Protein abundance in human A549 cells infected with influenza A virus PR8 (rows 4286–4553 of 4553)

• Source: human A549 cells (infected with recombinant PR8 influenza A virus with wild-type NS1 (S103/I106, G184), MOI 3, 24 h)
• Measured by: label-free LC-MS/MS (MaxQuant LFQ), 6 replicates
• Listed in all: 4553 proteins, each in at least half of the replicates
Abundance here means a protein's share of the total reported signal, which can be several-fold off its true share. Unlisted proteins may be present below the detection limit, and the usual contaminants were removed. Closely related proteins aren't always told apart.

4286. ATM Serine-protein kinase ATM — 4.3 ppm, detected in 5 of 6
4287. PPIC Peptidyl-prolyl cis-trans isomerase C — 4.2 ppm, detected in 4 of 6
4288. RPS19BP1 Active regulator of SIRT1 — 4.2 ppm, detected in 4 of 6
4289. ACTR10 Actin-related protein 10 — 4.2 ppm, detected in 3 of 6
4290. DHRS1 Dehydrogenase/reductase SDR family member 1 — 4.2 ppm, detected in 3 of 6
4291. MAPRE3 Microtubule-associated protein RP/EB family member 3 — 4.2 ppm, detected in 3 of 6
4292. KALRN Kalirin — 4.2 ppm, detected in 3 of 6
4293. SNAPIN SNARE-associated protein Snapin — 4.2 ppm, detected in 4 of 6
4294. KIF13A Kinesin-like protein KIF13A — 4.2 ppm, detected in 4 of 6
4295. CALB2 Calretinin — 4.2 ppm
4296. DNAJC21 DnaJ homolog subfamily C member 21 — 4.2 ppm, detected in 5 of 6
4297. RNASEH2C Ribonuclease H2 subunit C — 4.2 ppm, detected in 3 of 6
4298. TRMT61B tRNA (adenine(58)-N(1))-methyltransferase, mitochondrial — 4.2 ppm, detected in 4 of 6
4299. FAM120C Constitutive coactivator of PPAR-gamma-like protein 2 — 4.1 ppm, detected in 4 of 6
4300. ZYG11B Protein zyg-11 homolog B — 4.1 ppm
4301. IBA57 Iron-sulfur cluster assembly factor IBA57, mitochondrial — 4.1 ppm, detected in 4 of 6
4302. C5orf24 UPF0461 protein C5orf24 — 4.1 ppm, detected in 4 of 6
4303. IFT122 Intraflagellar transport protein 122 homolog — 4.1 ppm, detected in 5 of 6
4304. NAF1 H/ACA ribonucleoprotein complex non-core subunit NAF1 — 4.1 ppm, detected in 3 of 6
4305. PXMP2 Peroxisomal membrane protein 2 — 4.1 ppm
4306. TRMT1 tRNA (guanine(26)-N(2))-dimethyltransferase — 4 ppm, detected in 5 of 6
4307. CREG1 Protein CREG1 — 4 ppm, detected in 3 of 6
4308. DDX28 Probable ATP-dependent RNA helicase DDX28 — 4 ppm, detected in 4 of 6
4309. PAXIP1 PAX-interacting protein 1 — 4 ppm, detected in 5 of 6
4310. IRS2 Insulin receptor substrate 2 — 4 ppm, detected in 3 of 6
4311. USP19 Ubiquitin carboxyl-terminal hydrolase 19 — 4 ppm, detected in 4 of 6
4312. RC3H2/RC3H1 Roquin-2 — 3.9 ppm, detected in 4 of 6
4313. CDR2L Cerebellar degeneration-related protein 2-like — 3.9 ppm, detected in 4 of 6
4314. MTFP1 Mitochondrial fission process protein 1 — 3.9 ppm, detected in 4 of 6
4315. INPP4A Inositol polyphosphate-4-phosphatase type I A — 3.9 ppm, detected in 3 of 6
4316. MAFF Transcription factor MafF — 3.9 ppm, detected in 4 of 6
4317. GTF2H2C/GTF2H2 General transcription factor IIH subunit 2-like protein — 3.9 ppm, detected in 5 of 6
4318. TMF1 TATA element modulatory factor — 3.9 ppm, detected in 4 of 6
4319. TCEAL4 Transcription elongation factor A protein-like 4 — 3.9 ppm, detected in 5 of 6
4320. CHD8 Chromodomain-helicase-DNA-binding protein 8 — 3.9 ppm, detected in 4 of 6
4321. CDK13 Cyclin-dependent kinase 13 — 3.9 ppm
4322. DTWD2 tRNA-uridine aminocarboxypropyltransferase 2 — 3.9 ppm, detected in 5 of 6
4323. NSMCE2 E3 SUMO-protein ligase NSE2 — 3.9 ppm, detected in 4 of 6
4324. GABPB1 GA-binding protein subunit beta-1 — 3.9 ppm, detected in 4 of 6
4325. C5orf22 UPF0489 protein C5orf22 — 3.9 ppm, detected in 4 of 6
4326. GTF2H3 General transcription factor IIH subunit 3 — 3.9 ppm, detected in 4 of 6
4327. RNF14 E3 ubiquitin-protein ligase RNF14 — 3.8 ppm, detected in 3 of 6
4328. TFIP11 Tuftelin-interacting protein 11 — 3.8 ppm, detected in 4 of 6
4329. IRF9 Interferon regulatory factor 9 — 3.8 ppm, detected in 3 of 6
4330. MB21D2 Nucleotidyltransferase MB21D2 — 3.8 ppm, detected in 5 of 6
4331. TSC22D1 TSC22 domain family protein 1 — 3.8 ppm, detected in 3 of 6
4332. PARG Poly(ADP-ribose) glycohydrolase — 3.8 ppm, detected in 4 of 6
4333. KIFC1 Kinesin-like protein KIFC1 — 3.8 ppm, detected in 4 of 6
4334. ABHD16A Phosphatidylserine lipase ABHD16A — 3.8 ppm, detected in 5 of 6
4335. RANBP6 Ran-binding protein 6 — 3.8 ppm, detected in 4 of 6
4336. MLPH Melanophilin — 3.7 ppm
4337. STXBP1 Syntaxin-binding protein 1 — 3.7 ppm, detected in 4 of 6
4338. SPRYD7 SPRY domain-containing protein 7 — 3.7 ppm, detected in 3 of 6
4339. TTF2 Transcription termination factor 2 — 3.7 ppm, detected in 5 of 6
4340. MTFR1 Mitochondrial fission regulator 1 — 3.7 ppm, detected in 4 of 6
4341. CAMK1D Calcium/calmodulin-dependent protein kinase type 1D — 3.7 ppm, detected in 3 of 6
4342. ZNF281 Zinc finger protein 281 — 3.7 ppm, detected in 5 of 6
4343. ABI2 Abl interactor 2 — 3.7 ppm, detected in 3 of 6
4344. DNAJB14 DnaJ homolog subfamily B member 14 — 3.7 ppm
4345. DUSP11 RNA/RNP complex-1-interacting phosphatase — 3.7 ppm, detected in 4 of 6
4346. ANKRD2 Ankyrin repeat domain-containing protein 2 — 3.6 ppm, detected in 4 of 6
4347. LRRC41 Leucine-rich repeat-containing protein 41 — 3.6 ppm, detected in 4 of 6
4348. CDC45 Cell division control protein 45 homolog — 3.6 ppm
4349. ABCB6 ATP-binding cassette sub-family B member 6 — 3.6 ppm, detected in 4 of 6
4350. CBLL1 E3 ubiquitin-protein ligase Hakai — 3.6 ppm, detected in 3 of 6
4351. MTM1 Myotubularin — 3.6 ppm, detected in 3 of 6
4352. SYPL1 Synaptophysin-like protein 1 — 3.6 ppm, detected in 4 of 6
4353. NME7 Nucleoside diphosphate kinase homolog 7 — 3.6 ppm, detected in 5 of 6
4354. GPALPP1 GPALPP motifs-containing protein 1 — 3.6 ppm, detected in 5 of 6
4355. FKBP7 Peptidyl-prolyl cis-trans isomerase FKBP7 — 3.6 ppm, detected in 3 of 6
4356. SPPL2A Signal peptide peptidase-like 2A — 3.6 ppm, detected in 4 of 6
4357. C1orf122 Uncharacterized protein C1orf122 — 3.5 ppm, detected in 3 of 6
4358. CEP78 Centrosomal protein of 78 kDa — 3.5 ppm, detected in 3 of 6
4359. POU2F1/POU2F3 POU domain, class 2, transcription factor 1 — 3.5 ppm, detected in 3 of 6
4360. MLST8 Target of rapamycin complex subunit LST8 — 3.5 ppm, detected in 3 of 6
4361. DDHD2 Triacylglycerol hydrolase DDHD2 — 3.5 ppm, detected in 4 of 6
4362. TTC17 Tetratricopeptide repeat protein 17 — 3.5 ppm, detected in 4 of 6
4363. SENP1 Sentrin-specific protease 1 — 3.5 ppm, detected in 5 of 6
4364. NMT2 Glycylpeptide N-tetradecanoyltransferase 2 — 3.5 ppm, detected in 4 of 6
4365. SIRT5 NAD-dependent protein deacylase sirtuin-5, mitochondrial — 3.5 ppm, detected in 3 of 6
4366. TGFB1I1 Transforming growth factor beta-1-induced transcript 1 protein — 3.5 ppm, detected in 5 of 6
4367. NXT1 NTF2-related export protein 1 — 3.5 ppm, detected in 3 of 6
4368. TIPIN TIMELESS-interacting protein — 3.5 ppm, detected in 4 of 6
4369. RBKS Ribokinase — 3.5 ppm, detected in 3 of 6
4370. TDRKH Tudor and KH domain-containing protein — 3.5 ppm, detected in 4 of 6
4371. YRDC Threonylcarbamoyl-AMP synthase — 3.5 ppm, detected in 3 of 6
4372. CPNE8 Copine-8 — 3.5 ppm, detected in 4 of 6
4373. PAXBP1 PAX3- and PAX7-binding protein 1 — 3.4 ppm, detected in 4 of 6
4374. PDCD2 Programmed cell death protein 2 — 3.4 ppm, detected in 4 of 6
4375. YIPF3 Protein YIPF3 — 3.4 ppm, detected in 4 of 6
4376. MXRA7 Matrix-remodeling-associated protein 7 — 3.4 ppm, detected in 4 of 6
4377. COG2 Conserved oligomeric Golgi complex subunit 2 — 3.4 ppm, detected in 3 of 6
4378. THNSL1 Threonine synthase-like 1 — 3.4 ppm, detected in 4 of 6
4379. ELMOD2 ELMO domain-containing protein 2 — 3.4 ppm, detected in 3 of 6
4380. EPB41L5 Band 4.1-like protein 5 — 3.4 ppm, detected in 5 of 6
4381. EZH2 Histone-lysine N-methyltransferase EZH2 — 3.4 ppm, detected in 4 of 6
4382. ZNF687 Zinc finger protein 687 — 3.4 ppm, detected in 5 of 6
4383. MIDEAS Mitotic deacetylase-associated SANT domain protein — 3.4 ppm
4384. MED24 Mediator of RNA polymerase II transcription subunit 24 — 3.4 ppm, detected in 3 of 6
4385. PRUNE1 Exopolyphosphatase PRUNE1 — 3.4 ppm, detected in 4 of 6
4386. ZNF592 Zinc finger protein 592 — 3.3 ppm, detected in 4 of 6
4387. KCTD10 BTB/POZ domain-containing adapter for CUL3-mediated RhoA degradation protein 3 — 3.3 ppm
4388. CLGN Calmegin — 3.3 ppm, detected in 3 of 6
4389. SLC25A19 Mitochondrial thiamine pyrophosphate carrier — 3.3 ppm, detected in 4 of 6
4390. YAF2 YY1-associated factor 2 — 3.3 ppm, detected in 5 of 6
4391. NADSYN1 Glutamine-dependent NAD(+) synthetase — 3.3 ppm, detected in 4 of 6
4392. MOCS3 Adenylyltransferase and sulfurtransferase MOCS3 — 3.3 ppm, detected in 3 of 6
4393. SMARCAL1 SWI/SNF-related matrix-associated actin-dependent regulator of chromatin subfamily A-like protein 1 — 3.3 ppm, detected in 3 of 6
4394. ATG2B Autophagy-related protein 2 homolog B — 3.3 ppm, detected in 4 of 6
4395. TVP23B/TVP23C Golgi apparatus membrane protein TVP23 homolog B — 3.3 ppm, detected in 4 of 6
4396. USP16 Ubiquitin carboxyl-terminal hydrolase 16 — 3.2 ppm, detected in 3 of 6
4397. ATP2B4 Plasma membrane calcium-transporting ATPase 4 — 3.2 ppm, detected in 5 of 6
4398. HMCES Abasic site processing protein HMCES — 3.2 ppm, detected in 4 of 6
4399. DHTKD1 2-oxoadipate dehydrogenase complex component E1 — 3.2 ppm, detected in 3 of 6
4400. FDX1 Adrenodoxin, mitochondrial — 3.2 ppm, detected in 3 of 6
4401. NFATC2IP NFATC2-interacting protein — 3.2 ppm
4402. WRN Bifunctional 3'-5' exonuclease/ATP-dependent helicase WRN — 3.1 ppm, detected in 3 of 6
4403. HIGD2A HIG1 domain family member 2A, mitochondrial — 3.1 ppm, detected in 5 of 6
4404. MTERF3 Transcription termination factor 3, mitochondrial — 3.1 ppm, detected in 5 of 6
4405. UIMC1 BRCA1-A complex subunit RAP80 — 3.1 ppm, detected in 4 of 6
4406. FARP1 FERM, ARHGEF and pleckstrin domain-containing protein 1 — 3.1 ppm, detected in 4 of 6
4407. CCDC127 Coiled-coil domain-containing protein 127 — 3.1 ppm, detected in 3 of 6
4408. DLG5 Disks large homolog 5 — 3.1 ppm, detected in 3 of 6
4409. TMEM97 Sigma intracellular receptor 2 — 3.1 ppm, detected in 4 of 6
4410. C1orf174 UPF0688 protein C1orf174 — 3.1 ppm, detected in 4 of 6
4411. AUH Methylglutaconyl-CoA hydratase, mitochondrial — 3.1 ppm, detected in 4 of 6
4412. NANP N-acylneuraminate-9-phosphatase — 3.1 ppm, detected in 4 of 6
4413. AGO1 Protein argonaute-1 — 3 ppm, detected in 4 of 6
4414. CC2D1B Coiled-coil and C2 domain-containing protein 1B — 3 ppm, detected in 3 of 6
4415. MED12 Mediator of RNA polymerase II transcription subunit 12 — 3 ppm, detected in 3 of 6
4416. HELZ2 3'-5' exoribonuclease HELZ2 — 3 ppm, detected in 3 of 6
4417. EXD2 Exonuclease 3'-5' domain-containing protein 2 — 3 ppm, detected in 4 of 6
4418. ETV3 ETS translocation variant 3 — 3 ppm, detected in 5 of 6
4419. LRCH3 DISP complex protein LRCH3 — 3 ppm, detected in 4 of 6
4420. ALDH1L2 Mitochondrial 10-formyltetrahydrofolate dehydrogenase — 3 ppm, detected in 3 of 6
4421. PPP2R2D Serine/threonine-protein phosphatase 2A 55 kDa regulatory subunit B delta isoform — 3 ppm, detected in 4 of 6
4422. DOCK9 Dedicator of cytokinesis protein 9 — 3 ppm, detected in 4 of 6
4423. CCDC91 Coiled-coil domain-containing protein 91 — 3 ppm, detected in 3 of 6
4424. MELTF Melanotransferrin — 2.9 ppm, detected in 3 of 6
4425. FN1 Fibronectin — 2.9 ppm
4426. KTI12 Protein KTI12 homolog — 2.9 ppm, detected in 3 of 6
4427. SLC2A3/SLC2A14 Solute carrier family 2, facilitated glucose transporter member 3 — 2.9 ppm, detected in 4 of 6
4428. PIP5K1A Phosphatidylinositol 4-phosphate 5-kinase type-1 alpha — 2.9 ppm, detected in 3 of 6
4429. PATJ InaD-like protein — 2.9 ppm, detected in 4 of 6
4430. PRMT7 Protein arginine N-methyltransferase 7 — 2.9 ppm, detected in 3 of 6
4431. SLC1A4 Neutral amino acid transporter A — 2.9 ppm, detected in 3 of 6
4432. INCENP Inner centromere protein — 2.9 ppm, detected in 3 of 6
4433. PDLIM2 PDZ and LIM domain protein 2 — 2.9 ppm, detected in 3 of 6
4434. MORC3 MORC family CW-type zinc finger protein 3 — 2.8 ppm, detected in 5 of 6
4435. RRP36 Ribosomal RNA processing protein 36 homolog — 2.8 ppm, detected in 3 of 6
4436. MOB2 MOB kinase activator 2 — 2.8 ppm, detected in 3 of 6
4437. CLN6 Ceroid-lipofuscinosis neuronal protein 6 — 2.8 ppm, detected in 4 of 6
4438. ZFYVE19 Abscission/NoCut checkpoint regulator — 2.8 ppm, detected in 3 of 6
4439. MTMR9 Myotubularin-related protein 9 — 2.8 ppm, detected in 4 of 6
4440. KIDINS220 Kinase D-interacting substrate of 220 kDa — 2.8 ppm, detected in 4 of 6
4441. RELB Transcription factor RelB — 2.8 ppm, detected in 3 of 6
4442. WDR41 WD repeat-containing protein 41 — 2.8 ppm, detected in 4 of 6
4443. FAM169A Soluble lamin-associated protein of 75 kDa — 2.8 ppm, detected in 4 of 6
4444. LSM14B Protein LSM14 homolog B — 2.7 ppm, detected in 3 of 6
4445. ORC1 Origin recognition complex subunit 1 — 2.7 ppm, detected in 3 of 6
4446. CHML Rab proteins geranylgeranyltransferase component A 2 — 2.7 ppm, detected in 3 of 6
4447. MKLN1 Muskelin — 2.7 ppm, detected in 3 of 6
4448. MED29 Mediator of RNA polymerase II transcription subunit 29 — 2.7 ppm, detected in 3 of 6
4449. NSMAF Protein FAN — 2.7 ppm, detected in 3 of 6
4450. GXYLT1 Glucoside xylosyltransferase 1 — 2.7 ppm, detected in 3 of 6
4451. RMI2 RecQ-mediated genome instability protein 2 — 2.6 ppm, detected in 4 of 6
4452. TRIM32 E3 ubiquitin-protein ligase TRIM32 — 2.6 ppm, detected in 3 of 6
4453. DNAJC17 DnaJ homolog subfamily C member 17 — 2.6 ppm, detected in 3 of 6
4454. NCAPH2 Condensin-2 complex subunit H2 — 2.6 ppm, detected in 3 of 6
4455. MLLT1 Protein ENL — 2.6 ppm, detected in 4 of 6
4456. SLC30A5 Proton-coupled zinc antiporter SLC30A5 — 2.6 ppm, detected in 3 of 6
4457. RRAGA/RRAGB Ras-related GTP-binding protein A — 2.6 ppm, detected in 4 of 6
4458. RND3 Rho-related GTP-binding protein RhoE — 2.6 ppm, detected in 4 of 6
4459. RBMS2 RNA-binding motif, single-stranded-interacting protein 2 — 2.6 ppm, detected in 3 of 6
4460. METTL2A tRNA N(3)-cytidine methyltransferase METTL2A — 2.6 ppm, detected in 3 of 6
4461. DMXL2 DmX-like protein 2 — 2.6 ppm, detected in 3 of 6
4462. RIOK3 Serine/threonine-protein kinase RIO3 — 2.6 ppm, detected in 3 of 6
4463. PLEKHA1 Pleckstrin homology domain-containing family A member 1 — 2.6 ppm, detected in 3 of 6
4464. MFN1 Mitofusin-1 — 2.5 ppm, detected in 3 of 6
4465. GPAT4 Glycerol-3-phosphate acyltransferase 4 — 2.5 ppm, detected in 4 of 6
4466. APLP2 Amyloid beta precursor like protein 2 — 2.5 ppm, detected in 3 of 6
4467. KIN DNA/RNA-binding protein KIN17 — 2.5 ppm, detected in 3 of 6
4468. BTN2A1 Butyrophilin subfamily 2 member A1 — 2.5 ppm, detected in 3 of 6
4469. SLC25A16 Solute carrier family 25 member 16 — 2.5 ppm, detected in 3 of 6
4470. STAG1 Cohesin subunit SA-1 — 2.5 ppm, detected in 3 of 6
4471. TCEAL1 Transcription elongation factor A protein-like 1 — 2.5 ppm, detected in 4 of 6
4472. TANC2 Protein TANC2 — 2.5 ppm, detected in 3 of 6
4473. CDK5RAP2 CDK5 regulatory subunit-associated protein 2 — 2.5 ppm, detected in 3 of 6
4474. INTS12 Integrator complex subunit 12 — 2.5 ppm, detected in 3 of 6
4475. OSBPL10 Oxysterol-binding protein-related protein 10 — 2.4 ppm, detected in 4 of 6
4476. AP4S1 AP-4 complex subunit sigma-1 — 2.4 ppm, detected in 3 of 6
4477. MMTAG2 Multiple myeloma tumor-associated protein 2 — 2.4 ppm, detected in 3 of 6
4478. STXBP4 Syntaxin-binding protein 4 — 2.4 ppm, detected in 3 of 6
4479. VAMP2 Vesicle-associated membrane protein 2 — 2.4 ppm, detected in 3 of 6
4480. CTDSPL2 CTD small phosphatase-like protein 2 — 2.4 ppm, detected in 3 of 6
4481. HSCB Iron-sulfur cluster co-chaperone protein HscB — 2.3 ppm, detected in 3 of 6
4482. IGSF3 Immunoglobulin superfamily member 3 — 2.3 ppm, detected in 3 of 6
4483. THEM4 Acyl-coenzyme A thioesterase THEM4 — 2.3 ppm, detected in 3 of 6
4484. UBL7 Ubiquitin-like protein 7 — 2.3 ppm, detected in 3 of 6
4485. R3HDM1 R3H domain-containing protein 1 — 2.3 ppm, detected in 3 of 6
4486. SARG Specifically androgen-regulated gene protein — 2.3 ppm, detected in 3 of 6
4487. PITPNM1 Membrane-associated phosphatidylinositol transfer protein 1 — 2.3 ppm, detected in 3 of 6
4488. USP32 Ubiquitin carboxyl-terminal hydrolase 32 — 2.2 ppm, detected in 5 of 6
4489. PLBD2 Putative phospholipase B-like 2 — 2.2 ppm, detected in 3 of 6
4490. BMP2K BMP-2-inducible protein kinase — 2.2 ppm, detected in 3 of 6
4491. SCFD2 Sec1 family domain-containing protein 2 — 2.2 ppm, detected in 4 of 6
4492. NRCAM Neuronal cell adhesion molecule — 2.2 ppm, detected in 4 of 6
4493. UQCC6 Ubiquinol-cytochrome c reductase complex assembly factor 6 — 2.2 ppm, detected in 3 of 6
4494. CCNB2 G2/mitotic-specific cyclin-B2 — 2.2 ppm, detected in 3 of 6
4495. PDK3 [Pyruvate dehydrogenase (acetyl-transferring)] kinase isozyme 3, mitochondrial — 2.1 ppm, detected in 3 of 6
4496. C1GALT1C1 C1GALT1-specific chaperone 1 — 2.1 ppm, detected in 4 of 6
4497. METTL15 12S rRNA N(4)-cytidine methyltransferase METTL15 — 2.1 ppm, detected in 3 of 6
4498. CNOT4 CCR4-NOT transcription complex subunit 4 — 2.1 ppm, detected in 3 of 6
4499. HPS5 BLOC-2 complex member HPS5 — 2.1 ppm, detected in 4 of 6
4500. CACTIN Splicing factor Cactin — 2.1 ppm, detected in 3 of 6
4501. EFR3A Protein EFR3 homolog A — 2.1 ppm, detected in 5 of 6
4502. RIMOC1 RAB7A-interacting MON1-CCZ1 complex subunit 1 — 2.1 ppm, detected in 3 of 6
4503. ZNF217/ZNF516 Zinc finger protein 217 — 2.1 ppm, detected in 4 of 6
4504. EIF4ENIF1 Eukaryotic translation initiation factor 4E transporter — 2.1 ppm, detected in 3 of 6
4505. NOSTRIN Nostrin — 2.1 ppm, detected in 3 of 6
4506. CHTF18 Chromosome transmission fidelity protein 18 homolog — 2.1 ppm, detected in 3 of 6
4507. ICE2 Little elongation complex subunit 2 — 2 ppm, detected in 3 of 6
4508. RRN3 RNA polymerase I-specific transcription initiation factor RRN3 — 2 ppm, detected in 3 of 6
4509. MAFG Transcription factor MafG — 2 ppm, detected in 3 of 6
4510. ERCC2 General transcription and DNA repair factor IIH helicase subunit XPD — 2 ppm, detected in 3 of 6
4511. INTS6 Integrator complex subunit 6 — 2 ppm, detected in 3 of 6
4512. MIER1 Mesoderm induction early response protein 1 — 2 ppm, detected in 3 of 6
4513. CIZ1 Cip1-interacting zinc finger protein — 2 ppm, detected in 3 of 6
4514. NACC1 Nucleus accumbens-associated protein 1 — 2 ppm, detected in 3 of 6
4515. MVB12A Multivesicular body subunit 12A — 1.9 ppm, detected in 3 of 6
4516. STX16 Syntaxin-16 — 1.9 ppm, detected in 5 of 6
4517. ZGPAT Zinc finger CCCH-type with G patch domain-containing protein — 1.9 ppm, detected in 3 of 6
4518. POMK Protein O-mannose kinase — 1.9 ppm, detected in 3 of 6
4519. GNB1L Guanine nucleotide-binding protein subunit beta-like protein 1 — 1.9 ppm, detected in 3 of 6
4520. TANGO6 Transport and Golgi organization protein 6 homolog — 1.9 ppm, detected in 3 of 6
4521. ARB2A Cotranscriptional regulator ARB2A — 1.9 ppm, detected in 3 of 6
4522. DPYSL4 Dihydropyrimidinase-related protein 4 — 1.9 ppm, detected in 3 of 6
4523. SH3BP4 SH3 domain-binding protein 4 — 1.8 ppm, detected in 3 of 6
4524. CUEDC2 CUE domain-containing protein 2 — 1.8 ppm, detected in 3 of 6
4525. AP4B1 AP-4 complex subunit beta-1 — 1.8 ppm, detected in 3 of 6
4526. CAAP1 Caspase activity and apoptosis inhibitor 1 — 1.8 ppm, detected in 3 of 6
4527. PTPRA Receptor-type tyrosine-protein phosphatase alpha — 1.8 ppm, detected in 4 of 6
4528. MT-ND4 NADH-ubiquinone oxidoreductase chain 4 — 1.7 ppm, detected in 3 of 6
4529. PDCL Phosducin-like protein — 1.7 ppm, detected in 3 of 6
4530. TRUB2 Pseudouridylate synthase TRUB2, mitochondrial — 1.7 ppm, detected in 3 of 6
4531. SLBP Histone RNA hairpin-binding protein — 1.7 ppm, detected in 3 of 6
4532. NUF2 Kinetochore protein Nuf2 — 1.7 ppm, detected in 3 of 6
4533. DVL2 Segment polarity protein dishevelled homolog DVL-2 — 1.7 ppm, detected in 4 of 6
4534. CDKN1A Cyclin-dependent kinase inhibitor 1 — 1.6 ppm, detected in 4 of 6
4535. ATG12 Ubiquitin-like protein ATG12 — 1.6 ppm, detected in 3 of 6
4536. TMEM87A Transmembrane protein 87A — 1.6 ppm, detected in 3 of 6
4537. MED10 Mediator of RNA polymerase II transcription subunit 10 — 1.6 ppm, detected in 3 of 6
4538. HSD17B7 3-keto-steroid reductase/17-beta-hydroxysteroid dehydrogenase 7 — 1.5 ppm, detected in 3 of 6
4539. UAP1L1 UDP-N-acetylhexosamine pyrophosphorylase-like protein 1 — 1.5 ppm, detected in 3 of 6
4540. TSPYL5 Testis-specific Y-encoded-like protein 5 — 1.4 ppm, detected in 3 of 6
4541. EHMT2 Histone-lysine N-methyltransferase EHMT2 — 1.4 ppm, detected in 3 of 6
4542. PUS7L Pseudouridylate synthase PUS7L — 1.3 ppm, detected in 3 of 6
4543. PLEKHA7 Pleckstrin homology domain-containing family A member 7 — 1.3 ppm, detected in 3 of 6
4544. CIR1 Corepressor interacting with RBPJ 1 — 1.3 ppm, detected in 3 of 6
4545. FRYL Protein furry homolog-like — 1.3 ppm, detected in 3 of 6
4546. ATP9A Probable phospholipid-transporting ATPase IIA — 1.3 ppm, detected in 3 of 6
4547. TSPAN15 Tetraspanin-15 — 1.3 ppm, detected in 3 of 6
4548. MTMR10 Myotubularin-related protein 10 — 1.3 ppm, detected in 3 of 6
4549. CFAP36 Cilia- and flagella-associated protein 36 — 1.2 ppm, detected in 3 of 6
4550. XXYLT1 Xyloside xylosyltransferase 1 — 1.2 ppm, detected in 3 of 6
4551. HEMK2 Methyltransferase HEMK2 — 0.99 ppm, detected in 3 of 6
4552. SELENON Selenoprotein N — 0.87 ppm, detected in 3 of 6
4553. MED11 Mediator of RNA polymerase II transcription subunit 11 — 0.6 ppm, detected in 3 of 6